**Rhodotorula toruloides Thioredoxin (RHTO_07486)**

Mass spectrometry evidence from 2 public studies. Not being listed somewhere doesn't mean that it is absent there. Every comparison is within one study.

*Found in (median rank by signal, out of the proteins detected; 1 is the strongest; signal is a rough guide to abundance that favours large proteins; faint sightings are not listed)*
- cultured cells — #1100 of 2600 (2 studies, 1100 to 1200)

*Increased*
- 120 h stationary phase vs 48 h exponential phase — Rhodotorula toruloides cells grown on xylose in batch bioreactors — 1.9-fold (n=3)
- 168 h late stationary phase vs 48 h exponential phase — Rhodotorula toruloides cells grown on xylose in batch bioreactors — 1.9-fold (n=3)